ibpA (Heat-shock protein IbpA) in Pseudomonas aeruginosa [Q9HZ98]

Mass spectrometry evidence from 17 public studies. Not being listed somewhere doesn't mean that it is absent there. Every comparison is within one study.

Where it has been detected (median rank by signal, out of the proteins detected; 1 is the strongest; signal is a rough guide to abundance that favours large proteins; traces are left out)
  cultured cells (Pseudomonas aeruginosa with Pseudomonas phage WCHPA-P1): #660 of 3400 (1 study)
  cultured cells: #640 of 2800 (12 studies, middle half 440 to 840)
  cultured cells (Pseudomonas aeruginosa with Pseudomonas phage phiKZ): #1000 of 3000 (2 studies, 550 to 1500)
  intracellular in epithelial cells (Pseudomonas aeruginosa with Homo sapiens): #2000 of 4200 (1 study)

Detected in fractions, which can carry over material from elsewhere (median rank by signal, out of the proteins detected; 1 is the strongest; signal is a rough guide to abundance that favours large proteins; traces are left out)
  cultured cells, extracellular vesicles: #190 of 1800 (1 study)
  cultured cells, soluble fraction: #600 of 2200 (1 study)

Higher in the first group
  hydrogen peroxide (2 h) vs untreated 2 h control [Pseudomonas aeruginosa clinical isolate LESB58 grown in cation-adjusted Mueller-Hinton broth]: 2.1x (n=4)
  tobramycin (2 h) vs untreated 2 h control [Pseudomonas aeruginosa clinical isolate LESlike1 grown in cation-adjusted Mueller-Hinton broth]: 3.5x (n=4)

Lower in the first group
  60 min vs 0 min after spectinomycin, in wild type [Pseudomonas aeruginosa PAO1 cells grown in LB]: 1.6x (n=3)

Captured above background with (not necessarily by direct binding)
  20 µM D3 probe enrichment vs DMSO [streptavidin enrichments of D3 probe-labelled proteins from Pseudomonas aeruginosa PAO1 cells]: 3.1x (n=4)
  50 µM D3 probe enrichment vs DMSO [streptavidin enrichments of D3 probe-labelled proteins from Pseudomonas aeruginosa PAO1 cells]: 3.2x (n=4)
  100 µM D3 probe enrichment vs DMSO [streptavidin enrichments of D3 probe-labelled proteins from Pseudomonas aeruginosa PAO1 cells]: 3.6x (n=4)